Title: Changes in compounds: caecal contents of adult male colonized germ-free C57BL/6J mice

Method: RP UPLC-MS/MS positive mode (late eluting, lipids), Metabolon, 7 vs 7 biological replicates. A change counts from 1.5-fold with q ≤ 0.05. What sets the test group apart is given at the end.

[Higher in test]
* Cer 20:1;O2/20:0 (tentative) — 2.2x

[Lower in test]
* Glycitein — 4.4x
* PC 18:2/18:2 — 3.5x
* PC 18:1/18:2 (tentative) — 2.7x
* Linoleoylcholine (tentative) — 2.2x
* LPC 18:2 — 2.2x
* PC 18:0/18:2 (tentative) — 2x
* LPC 18:1 — 1.9x
* PC 16:0/18:2 — 1.9x
* alpha-Tocopherol acetate — 1.7x
* Palmitoylcholine — 1.5x

What differed: restraint stress (collected 45 min later) vs naive. Adult male C57BL/6J mice were kept germ-free until weaning and then colonized by housing on used bedding from conventional mice. Some were restrained in a tube for 15 minutes and culled 45 minutes later; unstressed mice of the same kind served as controls. Caecal contents were profiled by untargeted reversed-phase LC-MS/MS in positive ion mode, using the late-eluting lipid method.

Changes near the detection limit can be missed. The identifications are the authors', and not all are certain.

Linoleate-containing phosphatidylcholines and lysophosphatidylcholines decline, among them PC 18:2/18:2, PC 18:1/18:2 and LPC 18:2. Two dietary compounds, the soy isoflavone glycitein and tocopherol acetate, fall as well, which hints at less chow-derived material in the caecum. One long-chain ceramide rises.